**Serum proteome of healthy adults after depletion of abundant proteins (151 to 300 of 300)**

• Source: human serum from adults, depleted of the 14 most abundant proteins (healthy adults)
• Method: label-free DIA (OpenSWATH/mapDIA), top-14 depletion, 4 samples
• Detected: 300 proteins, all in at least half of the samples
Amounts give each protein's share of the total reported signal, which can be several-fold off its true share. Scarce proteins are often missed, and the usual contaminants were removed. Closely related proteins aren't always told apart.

151. CFHR2: 88 ppm
152. HGFAC: 85 ppm
153. GALK1: 83 ppm
154. LPA: 82 ppm
155. STAT3: 82 ppm
156. VWF: 78 ppm
157. IGLV3-19: 76 ppm
158. PDIA3: 76 ppm
159. PON3: 68 ppm
160. QSOX1: 66 ppm
161. MASP2: 64 ppm
162. G6PD: 60 ppm
163. P4HB: 60 ppm
164. IGLV3-25: 60 ppm
165. TFRC: 59 ppm
166. CFHR1: 58 ppm
167. GLUD1: 56 ppm
168. CST3: 56 ppm
169. CD5L: 54 ppm
170. UBA7: 54 ppm
171. CCT3: 53 ppm
172. LCP1: 52 ppm
173. YARS1: 49 ppm
174. VASN: 45 ppm
175. MASP1: 45 ppm
176. F9: 44 ppm
177. RPS9: 38 ppm
178. SRRM2: 37 ppm
179. F13A1: 36 ppm
180. PROZ: 35 ppm
181. MPST: 35 ppm
182. PPBP: 35 ppm
183. PROC: 32 ppm
184. CFHR5: 31 ppm
185. PI16: 30 ppm
186. MBL2: 30 ppm
187. IGKV2-30: 29 ppm
188. STOM: 29 ppm
189. FBP1: 28 ppm
190. ATP5PO: 27 ppm
191. EFEMP1: 26 ppm
192. CRISP3: 26 ppm
193. COLEC11: 26 ppm
194. PSAP: 26 ppm
195. IGLV3-21: 26 ppm
196. ALDH18A1: 25 ppm
197. MST1: 25 ppm
198. HBA1: 25 ppm
199. BCL2L13: 25 ppm
200. RBM14: 24 ppm
201. RPL3: 23 ppm
202. PYGB: 22 ppm
203. CES1: 22 ppm
204. GP1BA: 20 ppm
205. COL14A1: 20 ppm
206. PCYOX1: 20 ppm
207. TPP2: 20 ppm
208. EPPK1: 19 ppm
209. CDH5: 19 ppm
210. RO60: 18 ppm
211. HBB: 18 ppm
212. PTGDS: 18 ppm
213. FCGBP: 18 ppm
214. LYZ: 18 ppm
215. SELL: 17 ppm
216. VCL: 17 ppm
217. PCCA: 16 ppm
218. TGFBI: 16 ppm
219. APMAP: 16 ppm
220. DPP4: 16 ppm
221. HSPA5: 16 ppm
222. COMP: 16 ppm
223. KYNU: 15 ppm
224. APOC4: 15 ppm
225. MCAM: 14 ppm
226. DARS1: 14 ppm
227. ADIPOQ: 14 ppm
228. S100A8: 14 ppm
229. CRTAC1: 14 ppm
230. VCAM1: 14 ppm
231. AHCY: 14 ppm
232. S100A9: 14 ppm
233. H6PD: 13 ppm
234. LAMP2: 13 ppm
235. TKT: 13 ppm
236. CRP: 12 ppm
237. PRDX6: 12 ppm
238. LAMB1: 11 ppm
239. PKM: 11 ppm
240. UGP2: 10 ppm
241. LTF: 10 ppm
242. DBH: 9.6 ppm
243. B2M: 9.4 ppm
244. ALDOA: 9.2 ppm
245. ZYX: 8.9 ppm
246. NCAM1: 8.9 ppm
247. MAN1A1: 8.7 ppm
248. TAGLN2: 8.6 ppm
249. ANPEP: 8.1 ppm
250. CHL1: 7.9 ppm
251. GGH: 7.9 ppm
252. AOC3: 7.8 ppm
253. GSTO1: 7.8 ppm
254. FCN2: 7.4 ppm
255. URB2: 7.3 ppm
256. CD44: 7.2 ppm
257. FLNB: 6.7 ppm
258. PLTP: 6.5 ppm
259. LMNB1: 5.8 ppm
260. TNXB: 5.8 ppm
261. PTPRJ: 5.5 ppm
262. GLIPR2: 5.4 ppm
263. RPS11: 5.2 ppm
264. ICAM1: 5.2 ppm
265. PSMB1: 4.8 ppm
266. VCP: 4.8 ppm
267. GAPDH: 4.5 ppm
268. PEPD: 4.4 ppm
269. EIF4H: 4.1 ppm
270. MIA3: 4 ppm
271. LYVE1: 3.6 ppm
272. ITGB1: 3.6 ppm
273. CDK5RAP3: 3.4 ppm
274. LDHB: 3.2 ppm
275. COL1A1: 3.2 ppm
276. FKBP5: 3.1 ppm
277. COL18A1: 2.7 ppm
278. HSP90B1: 2.7 ppm
279. GCLC: 2.7 ppm
280. CAVIN2: 2.6 ppm
281. PTPRG: 2.6 ppm
282. RNASE1: 2.5 ppm
283. BST1: 2.4 ppm
284. TBCA: 2.3 ppm
285. ACTBL2: 2.1 ppm
286. CD163: 2 ppm
287. SOD3: 2 ppm
288. CALR: 1.8 ppm
289. IL1RAP: 1.6 ppm
290. UTRN: 1.6 ppm
291. PRDX2: 1.4 ppm
292. ALDOB: 1.4 ppm
293. VASP: 1.3 ppm
294. NRP1: 1.3 ppm
295. CA2: 1.1 ppm
296. CAMP: 1.1 ppm
297. TNC: 0.65 ppm
298. FTL: 0.19 ppm
299. IGFBP2: 0.18 ppm
300. TPM4: 0.058 ppm